**Proteins captured by anti-GFP versus control IgG pull-down from human HEK293T cells expressing GFP-tagged Arabidopsis SPP**

HEK293T cells were transfected with GFP fused to a codon-optimized Arabidopsis stromal processing peptidase (SPP), lacking its chloroplast transit peptide. In plants, SPP is the chloroplast metalloprotease that removes transit peptides from imported proteins. Lysates were immunoprecipitated with anti-GFP antibody or a control IgG to find human proteins associated with the fusion.

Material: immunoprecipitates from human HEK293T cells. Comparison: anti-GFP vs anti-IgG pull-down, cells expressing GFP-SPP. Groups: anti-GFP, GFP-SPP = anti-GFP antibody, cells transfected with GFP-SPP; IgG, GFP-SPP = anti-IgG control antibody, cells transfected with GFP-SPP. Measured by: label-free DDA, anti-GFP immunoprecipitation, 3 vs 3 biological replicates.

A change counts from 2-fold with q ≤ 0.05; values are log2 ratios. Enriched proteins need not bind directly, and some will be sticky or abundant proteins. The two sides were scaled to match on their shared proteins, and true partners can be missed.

Of 569 proteins compared, 56 were enriched.

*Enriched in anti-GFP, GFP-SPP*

| Gene | Accession | Protein name | Log2 fold change | Consistent replicates | q |
| --- | --- | --- | --- | --- | --- |
| EGFP-SPP | EGFP-SPP |  | +9.7 | 3/3 | 0.0002 |
| QARS1 | P47897 | Glutamine--tRNA ligase | +5.0 | 3/3 | 0.003 |
| MYO1D | O94832 | Unconventional myosin-Id | +3.1 | 3/3 | 0.02 |
| DYNC1H1 | Q14204 | Cytoplasmic dynein 1 heavy chain 1 | +3.0 | 3/3 | 0.006 |
| LARS1 | Q9P2J5 | Leucine--tRNA ligase, cytoplasmic | +2.5 | 3/3 | 0.04 |
| IARS1 | P41252 | Isoleucine--tRNA ligase, cytoplasmic | +2.4 | 3/3 | 0.008 |
| MARS1 | P56192 | Methionine--tRNA ligase, cytoplasmic | +2.4 | 3/3 | 0.008 |
| ZC3H13 | Q5T200 | Zinc finger CCCH domain-containing protein 13 | +2.3 | 3/3 | 0.02 |
| EPRS1 | P07814 | Bifunctional glutamate/proline--tRNA ligase | +2.2 | 3/3 | 0.008 |
| AIMP1 | Q12904 | Aminoacyl tRNA synthase complex-interacting multifunctional protein 1 | +2.1 | 3/3 | 0.006 |
| PLEC | Q15149 | Plectin | +2.0 | 3/3 | 0.008 |
| ACTA1/ACTC1/ACTG2/… | P68133 | Actin, alpha skeletal muscle | +1.8 | 3/3 | 0.03 |
| DARS1 | P14868 | Aspartate--tRNA ligase, cytoplasmic | +1.7 | 3/3 | 0.008 |
| BCLAF1 | Q9NYF8 | Bcl-2-associated transcription factor 1 | +1.6 | 3/3 | 0.008 |
| GEMIN4 | P57678 | Gem-associated protein 4 | +1.6 | 3/3 | 0.03 |
| RPS17 | P08708 | Small ribosomal subunit protein eS17 | +1.5 | 3/3 | 0.02 |
| PRKAR2A | P13861 | cAMP-dependent protein kinase type II-alpha regulatory subunit | +1.5 | 3/3 | 0.05 |
| SRSF7 | Q16629 | Serine/arginine-rich splicing factor 7 | +1.4 | 3/3 | 0.01 |
| ERH | P84090 | Enhancer of rudimentary homolog | +1.2 | 3/3 | 0.02 |
| SRSF3 | P84103 | Serine/arginine-rich splicing factor 3 | +1.2 | 3/3 | 0.02 |
| MYBBP1A | Q9BQG0 | Myb-binding protein 1A | +1.2 | 3/3 | 0.03 |
| DDX17 | Q92841 | Probable ATP-dependent RNA helicase DDX17 | +1.0 | 3/3 | 0.02 |

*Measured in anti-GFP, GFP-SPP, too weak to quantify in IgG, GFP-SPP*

| Gene | Protein id | Name | Replicates detected |
| --- | --- | --- | --- |
| CENPE | Q02224 | Centromere-associated protein E | 3/3 |
| H1-2 | P16403 | Histone H1.2 | 3/3 |
| NDUFA9 | Q16795 | NADH dehydrogenase [ubiquinone] 1 alpha subcomplex subunit 9, mitochondrial | 3/3 |
| DCP1B | Q8IZD4 | mRNA-decapping enzyme 1B | 3/3 |
| RARS1 | P54136 | Arginine--tRNA ligase, cytoplasmic | 3/3 |
| SAP18 | O00422 | Histone deacetylase complex subunit SAP18 | 3/3 |
| GOLGA5 | Q8TBA6 | Golgin subfamily A member 5 | 3/3 |
| KARS1 | Q15046 | Lysine--tRNA ligase | 3/3 |
| SNRPD1 | P62314 | Small nuclear ribonucleoprotein Sm D1 | 3/3 |
| RUFY1 | Q96T51 | RUN and FYVE domain-containing protein 1 | 3/3 |
| RPS27 | P42677 | Small ribosomal subunit protein eS27 | 3/3 |
| CDK1 | P06493 | Cyclin-dependent kinase 1 | 3/3 |
| TRAF6 | Q9Y4K3 | TNF receptor-associated factor 6 | 3/3 |
| RCC2 | Q9P258 | Protein RCC2 | 3/3 |
| MYL12A/MYL12B | P19105 | Myosin regulatory light chain 12A | 3/3 |
| ZMYND8 | Q9ULU4 | MYND-type zinc finger-containing chromatin reader ZMYND8 | 3/3 |
| CBLL1 | Q75N03 | E3 ubiquitin-protein ligase Hakai | 3/3 |
| H2AZ2/H2AZ1 | Q71UI9 | Histone H2A.V | 3/3 |
| ZNF592 | Q92610 | Zinc finger protein 592 | 3/3 |
| VAC14 | Q08AM6 | Protein VAC14 homolog | 3/3 |
| DBT | P11182 | Lipoamide acyltransferase component of branched-chain alpha-keto acid dehydrogenase complex, mitochondrial | 3/3 |
| ARPC4 | P59998 | Actin-related protein 2/3 complex subunit 4 | 3/3 |
| EDC3 | Q96F86 | Enhancer of mRNA-decapping protein 3 | 3/3 |
| NDE1 | Q9NXR1 | Nuclear distribution protein nudE homolog 1 | 3/3 |
| TMOD1 | P28289 | Tropomodulin-1 | 3/3 |
| ZNF687 | Q8N1G0 | Zinc finger protein 687 | 3/3 |
| SMC1A | Q14683 | Structural maintenance of chromosomes protein 1A | 3/3 |
| MDK | P21741 | Midkine | 3/3 |
| BLM | P54132 | RecQ-like DNA helicase BLM | 3/3 |
| HSPA4 | P34932 | Heat shock 70 kDa protein 4 | 3/3 |
| GSN | P06396 | Gelsolin | 3/3 |
| ATP5F1C | P36542 | ATP synthase F(1) complex subunit gamma, mitochondrial | 3/3 |
| HNRNPH2 | P55795 | Heterogeneous nuclear ribonucleoprotein H2 | 3/3 |
| WDR1 | O75083 | WD repeat-containing protein 1 | 3/3 |

The GFP–SPP bait is by far the most enriched protein. Next come subunits of the cytoplasmic multi-synthetase complex (QARS1, LARS1, IARS1, MARS1, EPRS1, DARS1, AIMP1) together with myosins and actin. Similar proteins are also pulled down when GFP alone is the bait, so many are not specific to SPP.